Whole-cell proteome of Saccharomyces cerevisiae spheroplast homogenate grown on glucose [1-237 of 3805]

Haploid-background budding yeast (strain SSY122) were grown to early log phase in synthetic complete medium with 2% glucose. The cell wall was digested with zymolyase, and the spheroplasts were lysed in hypo-osmotic buffer and homogenized with a Dounce homogenizer. A portion of this homogenate, taken before any centrifugation, serves as the whole-cell reference for a subcellular fractionation map of unstressed cells.

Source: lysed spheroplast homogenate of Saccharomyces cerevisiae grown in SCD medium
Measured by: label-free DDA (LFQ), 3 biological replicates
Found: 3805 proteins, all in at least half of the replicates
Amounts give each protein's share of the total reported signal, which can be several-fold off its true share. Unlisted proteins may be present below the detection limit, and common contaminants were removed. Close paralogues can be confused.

Elongation factor 1-alpha (TEF1) [P02994]: 26000 ppm; Glyceraldehyde-3-phosphate dehydrogenase 3 (TDH3) [P00359]: 21000 ppm; Pyruvate decarboxylase isozyme 1 (PDC1) [P06169]: 19000 ppm; Enolase 2 (ENO2) [P00925]: 17000 ppm; Pyruvate kinase 1 (CDC19) [P00549]: 13000 ppm; Fructose-bisphosphate aldolase (FBA1) [P14540]: 11000 ppm; Alcohol dehydrogenase 1 (ADH1) [P00330]: 11000 ppm; Large ribosomal subunit protein uL4A (RPL4A) [P10664]: 11000 ppm; Small ribosomal subunit protein eS7A (RPS7A) [P26786]: 8500 ppm; Large ribosomal subunit protein eL13B (RPL13B) [P40212]: 8300 ppm; Ribosome-associated molecular chaperone SSB1 (SSB1) [P11484]: 8000 ppm; Small ribosomal subunit protein uS9B (RPS16B/RPS16A) [P0CX52]: 7900 ppm; Small ribosomal subunit protein uS3 (RPS3) [P05750]: 7500 ppm; Phosphoglycerate kinase (PGK1) [P00560]: 7300 ppm; Small ribosomal subunit protein uS5 (RPS2) [P25443]: 7200 ppm; Pyruvate kinase 2 (PYK2) [P52489]: 6900 ppm; Plasma membrane ATPase 1 (PMA1/PMA2) [P05030]: 6800 ppm; Small ribosomal subunit protein eS27B (RPS27B/RPS27A) [P38711]: 6700 ppm; Large ribosomal subunit protein eL20B (RPL20B/RPL20A) [P0CX24]: 6500 ppm; Eukaryotic translation initiation factor 5A-1 (HYP2) [P23301]: 6400 ppm; Large ribosomal subunit protein eL8B (RPL8B) [P29453]: 6300 ppm; Small ribosomal subunit protein eS8B (RPS8B/RPS8A) [P0CX40]: 6300 ppm.
Ubiquitin-ribosomal protein eS31 fusion protein (RPS31) [P05759]: 6200 ppm; Large ribosomal subunit protein uL3 (RPL3) [P14126]: 5900 ppm; Large ribosomal subunit protein uL22B (RPL17B) [P46990]: 5800 ppm; Large ribosomal subunit protein uL1B (RPL1B/RPL1A) [P0CX44]: 5700 ppm; Small ribosomal subunit protein uS13B (RPS18B/RPS18A) [P0CX56]: 5600 ppm; Large ribosomal subunit protein eL31A (RPL31A) [P0C2H8]: 5500 ppm; Elongation factor 3A (YEF3) [P16521]: 5300 ppm; Large ribosomal subunit protein uL24B (RPL26B) [P53221]: 5200 ppm; Small ribosomal subunit protein uS2B (RPS0B) [P46654]: 5200 ppm; Large ribosomal subunit protein eL27A (RPL27A/RPL27B) [P0C2H6]: 5200 ppm; Heat shock protein SSA2 (SSA2) [P10592]: 5200 ppm; Small ribosomal subunit protein eS12 (RPS12) [P48589]: 5100 ppm; Small ribosomal subunit protein eS6B (RPS6B/RPS6A) [P0CX38]: 5100 ppm; Phosphoglycerate mutase 1 (GPM1) [P00950]: 5000 ppm; Small ribosomal subunit protein eS1A (RPS1A) [P33442]: 5000 ppm; Small ribosomal subunit protein eS10A (RPS10A/RPS10B) [Q08745]: 5000 ppm; Triosephosphate isomerase (TPI1) [P00942]: 4900 ppm; Large ribosomal subunit protein uL10 (RPP0) [P05317]: 4900 ppm; Small ribosomal subunit protein uS15 (RPS13) [P05756]: 4800 ppm; Large ribosomal subunit protein uL5A (RPL11A) [P0C0W9]: 4800 ppm; Large ribosomal subunit protein uL30B (RPL7B) [Q12213]: 4800 ppm; Small ribosomal subunit protein eS19B (RPS19B/RPS19A) [P07281]: 4600 ppm.
Large ribosomal subunit protein eL15A (RPL15A) [P05748]: 4600 ppm; Small ribosomal subunit protein uS10 (RPS20) [P38701]: 4500 ppm; Large ribosomal subunit protein eL32 (RPL32) [P38061]: 4500 ppm; Large ribosomal subunit protein eL6B (RPL6B) [P05739]: 4400 ppm; Large ribosomal subunit protein uL6A (RPL9A) [P05738]: 4400 ppm; Small ribosomal subunit protein uS17B (RPS11B/RPS11A) [P0CX48]: 4400 ppm; Large ribosomal subunit protein uL29B (RPL35B/RPL35A) [P0CX85]: 4300 ppm; Small ribosomal subunit protein uS11A (RPS14A) [P06367]: 4300 ppm; Small ribosomal subunit protein eS17B (RPS17B/RPS17A) [P14127]: 4200 ppm; Small ribosomal subunit protein RACK1 (ASC1) [P38011]: 4200 ppm; Small ribosomal subunit protein eS24B (RPS24B/RPS24A) [P0CX32]: 4100 ppm; ATP-dependent RNA helicase eIF4A (TIF1) [P10081]: 4100 ppm; Large ribosomal subunit protein uL11B (RPL12B/RPL12A) [P0CX54]: 4100 ppm; Protein BMH1 (BMH1) [P29311]: 4100 ppm; Large ribosomal subunit protein uL23 (RPL25) [P04456]: 4000 ppm; Large ribosomal subunit protein P2A (RPP2A) [P05319]: 4000 ppm; Suppressor protein STM1 (STM1) [P39015]: 4000 ppm; Eukaryotic peptide chain release factor GTP-binding subunit (SUP35) [P05453]: 4000 ppm; Large ribosomal subunit protein uL18 (RPL5) [P26321]: 3900 ppm; Small ribosomal subunit protein eS4B (RPS4B/RPS4A) [P0CX36]: 3900 ppm; Small ribosomal subunit protein eS21B (RPS21B) [Q3E754]: 3900 ppm; Small ribosomal subunit protein eS25A (RPS25A/RPS25B) [Q3E792]: 3900 ppm.
Elongation factor 2 (EFT1) [P32324]: 3900 ppm; Large ribosomal subunit protein uL2B (RPL2B/RPL2A) [P0CX46]: 3800 ppm; Large ribosomal subunit protein eL21A (RPL21A) [Q02753]: 3800 ppm; Adenosylhomocysteinase (SAH1) [P39954]: 3800 ppm; Small ribosomal subunit protein uS19 (RPS15) [Q01855]: 3800 ppm; Large ribosomal subunit protein uL15 (RPL28) [P02406]: 3800 ppm; Small ribosomal subunit protein uS7 (RPS5) [P26783]: 3800 ppm; Large ribosomal subunit protein P2B (RPP2B) [P02400]: 3500 ppm; Large ribosomal subunit protein eL14B (RPL14B/RPL14A) [P38754]: 3500 ppm; Glyceraldehyde-3-phosphate dehydrogenase 2 (TDH2) [P00358]: 3500 ppm; Large ribosomal subunit protein P1A (RPP1A) [P05318]: 3500 ppm; Small ribosomal subunit protein eS26A (RPS26A) [P39938]: 3500 ppm; ATP-dependent molecular chaperone HSC82 (HSC82) [P15108]: 3500 ppm; Large ribosomal subunit protein eL34A (RPL34A/RPL34B) [P87262]: 3500 ppm; Large ribosomal subunit protein eL22A (RPL22A) [P05749]: 3400 ppm; Small ribosomal subunit protein uS4B (RPS9B) [P05755]: 3400 ppm; Large ribosomal subunit protein eL18B (RPL18B/RPL18A) [P0CX50]: 3300 ppm; Elongation factor 1-beta (EFB1) [P32471]: 3100 ppm; NET1-associated nuclear protein 1 (NAN1) [Q02931]: 3100 ppm; Large ribosomal subunit protein eL30 (RPL30) [P14120]: 3100 ppm; Small ribosomal subunit protein uS8B (RPS22B/RPS22A) [Q3E7Y3]: 3000 ppm; Large ribosomal subunit protein eL19 (RPL19B/RPL19A) [P0CX83]: 3000 ppm.
Histone H2B.2 (HTB2) [P02294]: 2900 ppm; Phosphatidate cytidylyltransferase (CDS1) [P38221]: 2900 ppm; Actin (ACT1) [P60010]: 2900 ppm; Large ribosomal subunit protein uL30A (RPL7A) [P05737]: 2900 ppm; Small ribosomal subunit protein uS12B (RPS23B/RPS23A) [P0CX30]: 2800 ppm; Ketol-acid reductoisomerase, mitochondrial (ILV5) [P06168]: 2800 ppm; Large ribosomal subunit protein eL42B (RPL42B/RPL42A) [P0CX28]: 2800 ppm; Large ribosomal subunit protein eL33A (RPL33A) [P05744]: 2700 ppm; Glucose-6-phosphate isomerase (PGI1) [P12709]: 2700 ppm; Enhancer of polycomb-like protein 1 (EPL1) [P43572]: 2700 ppm; Large ribosomal subunit protein eL36B (RPL36B) [O14455]: 2700 ppm; Large ribosomal subunit protein eL38 (RPL38) [P49167]: 2600 ppm; Peroxiredoxin AHP1 (AHP1) [P38013]: 2600 ppm; Small ribosomal subunit protein eS1B (RPS1B) [P23248]: 2600 ppm; Protein ZEO1 (ZEO1) [Q08245]: 2500 ppm; Large ribosomal subunit protein uL16 (RPL10) [P41805]: 2500 ppm; Large ribosomal subunit protein uL14B (RPL23B/RPL23A) [P0CX42]: 2400 ppm; Large ribosomal subunit protein P1B (RPP1B) [P10622]: 2400 ppm; Aspartate-semialdehyde dehydrogenase (HOM2) [P13663]: 2400 ppm; Small ribosomal subunit protein eS28B (RPS28B) [P0C0X0]: 2300 ppm; Glycerol-1-phosphate phosphohydrolase 1 (GPP1) [P41277]: 2300 ppm; Flavohemoprotein (YHB1) [P39676]: 2200 ppm.
Inorganic phosphate transporter PHO87 (PHO87) [P25360]: 2200 ppm; Translationally-controlled tumor protein homolog (TMA19) [P35691]: 2200 ppm; Sterol-4-alpha-carboxylate 3-dehydrogenase ERG26, decarboxylating (ERG26) [P53199]: 2100 ppm; Clathrin heavy chain (CHC1) [P22137]: 2100 ppm; 5-methyltetrahydropteroyltriglutamate--homocysteine methyltransferase (MET6) [P05694]: 2100 ppm; Nascent polypeptide-associated complex subunit alpha (EGD2) [P38879]: 2000 ppm; Peptidyl-prolyl cis-trans isomerase (CPR1) [P14832]: 2000 ppm; Peroxiredoxin TSA1 (TSA1) [P34760]: 2000 ppm; Large ribosomal subunit protein uL13B (RPL16B) [P26785]: 2000 ppm; Small ribosomal subunit protein eS30B (RPS30B/RPS30A) [P0CX34]: 2000 ppm; Structural maintenance of chromosomes protein 3 (SMC3) [P47037]: 2000 ppm; Nascent polypeptide-associated complex subunit beta-1 (EGD1) [Q02642]: 1900 ppm; Small ribosomal subunit protein uS14B (RPS29B) [P41058]: 1900 ppm; Magnesium-activated aldehyde dehydrogenase, cytosolic (ALD6) [P54115]: 1900 ppm; ATP-dependent RNA helicase SUB2 (SUB2) [Q07478]: 1800 ppm; Adenosine kinase (ADO1) [P47143]: 1800 ppm; Fatty acid synthase subunit beta (FAS1) [P07149]: 1800 ppm; Ribosome assembly factor MRT4 (MRT4) [P33201]: 1800 ppm; Elongation factor 1-gamma 2 (TEF4) [P36008]: 1800 ppm; Heat shock protein 60, mitochondrial (HSP60) [P19882]: 1700 ppm; Peptidyl-prolyl cis-trans isomerase C, mitochondrial (CPR3) [P25719]: 1700 ppm; Small ribosomal subunit protein eS7B (RPS7B) [P48164]: 1700 ppm.
Large ribosomal subunit protein eL6A (RPL6A) [Q02326]: 1600 ppm; Hexokinase-2 (HXK2) [P04807]: 1600 ppm; Eukaryotic translation initiation factor 3 subunit I (TIF34) [P40217]: 1600 ppm; Transposon Ty1-PR1 Gag-Pol polyprotein (TY1B-PR1) [P0C2I9]: 1600 ppm; ADP,ATP carrier protein 2 (PET9) [P18239]: 1600 ppm; Superoxide dismutase [Cu-Zn] (SOD1) [P00445]: 1600 ppm; Large ribosomal subunit protein uL13A (RPL16A) [P26784]: 1500 ppm; Large ribosomal subunit protein eL33B (RPL33B) [P41056]: 1500 ppm; Mannose-1-phosphate guanyltransferase (PSA1) [P41940]: 1500 ppm; Glutamate--tRNA ligase, cytoplasmic (GUS1) [P46655]: 1500 ppm; Inosine-5'-monophosphate dehydrogenase 4 (IMD4) [P50094]: 1500 ppm; Histone H4 (HHF1) [P02309]: 1500 ppm; Regulation of enolase protein 1 (REE1) [P40893]: 1400 ppm; Small ribosomal subunit protein uS14A (RPS29A) [P41057]: 1400 ppm; Actin-binding protein (ABP1) [P15891]: 1400 ppm; Import motor subunit, mitochondrial (SSC1) [P0CS90]: 1400 ppm; ATP synthase subunit beta, mitochondrial (ATP2) [P00830]: 1400 ppm; Uncharacterized ATP-dependent helicase IRC20 (IRC20) [Q06554]: 1400 ppm, seen in 2 of 3; Acetyl-CoA carboxylase (ACC1) [Q00955]: 1400 ppm; 26S proteasome regulatory subunit RPN6 (RPN6) [Q12377]: 1400 ppm; Large ribosomal subunit protein eL43B (RPL43B/RPL43A) [P0CX26]: 1400 ppm; Large ribosomal subunit protein eL24B (RPL24B) [P24000]: 1400 ppm.
Heat shock protein homolog SSE1 (SSE1) [P32589]: 1400 ppm; S-adenosylmethionine synthase 2 (SAM2) [P19358]: 1400 ppm; S-adenosylmethionine synthase 1 (SAM1) [P10659]: 1400 ppm; Large ribosomal subunit protein uL4B (RPL4B) [P49626]: 1400 ppm; Ribosome-interacting GTPase 1 (RBG1) [P39729]: 1300 ppm; GTP-binding nuclear protein GSP1/CNR1 (GSP1) [P32835]: 1300 ppm; Transketolase 1 (TKL1) [P23254]: 1300 ppm; 1,3-beta-glucanosyltransferase GAS1 (GAS1) [P22146]: 1300 ppm; ATP-dependent 6-phosphofructokinase subunit beta (PFK2) [P16862]: 1300 ppm; Large ribosomal subunit protein eL37A (RPL37A) [P49166]: 1300 ppm; Signal recognition particle subunit SRP21 (SRP21) [P32342]: 1300 ppm; Uracil phosphoribosyltransferase (FUR1) [P18562]: 1200 ppm; Small ribosomal subunit protein uS2A (RPS0A) [P32905]: 1200 ppm; Argininosuccinate synthase (ARG1) [P22768]: 1200 ppm; Ribosome-associated molecular chaperone SSB2 (SSB2) [P40150]: 1200 ppm; Histone H2A.2 (HTA2/HTA1) [P04912]: 1200 ppm; Homoserine dehydrogenase (HOM6) [P31116]: 1200 ppm; Inorganic pyrophosphatase (IPP1) [P00817]: 1100 ppm; Non-selective voltage-gated ion channel 1 (POR1) [P04840]: 1100 ppm; Sphingolipid long chain base-responsive protein PIL1 (PIL1) [P53252]: 1100 ppm; Phosphomannomutase (SEC53) [P07283]: 1100 ppm; Obg-like ATPase 1 (OLA1) [P38219]: 1100 ppm.
NADP-specific glutamate dehydrogenase 1 (GDH1) [P07262]: 1100 ppm; Translation initiation factor RLI1 (RLI1) [Q03195]: 1100 ppm; 6-phosphogluconate dehydrogenase, decarboxylating 1 (GND1) [P38720]: 1100 ppm; Eukaryotic translation initiation factor 4B (TIF3) [P34167]: 1100 ppm; Polyadenylate-binding protein, cytoplasmic and nuclear (PAB1) [P04147]: 1100 ppm; Protein disulfide-isomerase (PDI1) [P17967]: 1100 ppm; Transketolase 2 (TKL2) [P33315]: 1000 ppm; V-type proton ATPase subunit B (VMA2) [P16140]: 1000 ppm; Fatty acid synthase subunit alpha (FAS2) [P19097]: 1000 ppm; Ribosome-associated complex subunit SSZ1 (SSZ1) [P38788]: 1000 ppm; Endoplasmic reticulum chaperone BiP (KAR2) [P16474]: 1000 ppm; Large ribosomal subunit protein eL21B (RPL21B) [Q12672]: 1000 ppm; Large ribosomal subunit protein eL8A (RPL8A) [P17076]: 1000 ppm; Large ribosomal subunit protein eL24A (RPL24A) [P04449]: 1000 ppm; Thioredoxin-1 (TRX1) [P22217]: 980 ppm; Nuclear transport factor 2 (NTF2) [P33331]: 970 ppm; Aspartate--tRNA ligase, cytoplasmic (DPS1) [P04802]: 940 ppm; Lysine--tRNA ligase, cytoplasmic (KRS1) [P15180]: 930 ppm; Cystathionine beta-synthase (CYS4) [P32582]: 920 ppm; DNA-directed RNA polymerase, mitochondrial (RPO41) [P13433]: 890 ppm; Dihydroxy-acid dehydratase, mitochondrial (ILV3) [P39522]: 880 ppm; Serine--tRNA ligase, cytoplasmic (SES1) [P07284]: 870 ppm.
DnaJ homolog 1, mitochondrial (MDJ1) [P35191]: 850 ppm; Transaldolase (TAL1) [P15019]: 850 ppm; V-type proton ATPase catalytic subunit A (VMA1) [P17255]: 850 ppm; Hydroxymethylglutaryl-CoA synthase (ERG13) [P54839]: 840 ppm; ATP-dependent 6-phosphofructokinase subunit alpha (PFK1) [P16861]: 830 ppm; Carbamoyl phosphate synthase arginine-specific large chain (CPA2) [P03965]: 830 ppm; Actin cytoskeleton-regulatory complex protein SLA1 (SLA1) [P32790]: 820 ppm; Enolase 1 (ENO1) [P00924]: 810 ppm; Branched-chain-amino-acid aminotransferase, mitochondrial (BAT1) [P38891]: 810 ppm; Acetyl-coenzyme A synthetase 2 (ACS2) [P52910]: 810 ppm; Reticulon-like protein 1 (RTN1) [Q04947]: 790 ppm; Nucleolar protein 56 (NOP56) [Q12460]: 790 ppm; Heat shock protein SSA1 (SSA1) [P10591]: 790 ppm; Phospho-2-dehydro-3-deoxyheptonate aldolase, tyrosine-inhibited (ARO4) [P32449]: 780 ppm; Valine--tRNA ligase, mitochondrial (VAS1) [P07806]: 780 ppm; Eukaryotic translation initiation factor eIF-1 (SUI1) [P32911]: 770 ppm; Peroxisomal membrane protein PEX25 (PEX25) [Q02969]: 770 ppm; Rho-GTPase-activating protein LRG1 (LRG1) [P35688]: 760 ppm; Cell morphogenesis protein PAG1 (TAO3) [P40468]: 760 ppm; ATP synthase subunit alpha, mitochondrial (ATP1) [P07251]: 760 ppm; Eukaryotic translation initiation factor 2 subunit alpha (SUI2) [P20459]: 760 ppm; Cofilin (COF1) [Q03048]: 750 ppm.
Coronin-like protein (CRN1) [Q06440]: 750 ppm; SRP-independent targeting protein 3 (PHO88) [P38264]: 740 ppm; GMP synthase [glutamine-hydrolyzing] (GUA1) [P38625]: 740 ppm; rRNA 2'-O-methyltransferase fibrillarin (NOP1) [P15646]: 740 ppm; ADP,ATP carrier protein 1 (AAC1) [P04710]: 740 ppm; 10 kDa heat shock protein, mitochondrial (HSP10) [P38910]: 730 ppm; Protein MRH1 (MRH1) [Q12117]: 730 ppm; Asparagine--tRNA ligase, cytoplasmic (DED81) [P38707]: 720 ppm; Elongator complex protein 1 (IKI3) [Q06706]: 720 ppm; Glycine--tRNA ligase 1, mitochondrial (GRS1) [P38088]: 710 ppm; Large ribosomal subunit protein eL37B (RPL37B) [P51402]: 710 ppm; Mitochondrial protein import protein MAS5 (YDJ1) [P25491]: 710 ppm; NPC intracellular sterol transporter 1-related protein 1 (NCR1) [Q12200]: 700 ppm; RNA-binding protein SRO9 (SRO9) [P25567]: 700 ppm; tRNA-aminoacylation cofactor ARC1 (ARC1) [P46672]: 690 ppm; Heat shock protein STI1 (STI1) [P15705]: 690 ppm; ATP-dependent RNA helicase DED1 (DED1) [P06634]: 690 ppm.

Glycolytic and fermentative enzymes such as TDH3, ENO2, PDC1, CDC19, FBA1 and ADH1 sit at the top alongside elongation factor 1-alpha and many ribosomal proteins. This pattern fits yeast fermenting glucose during rapid growth.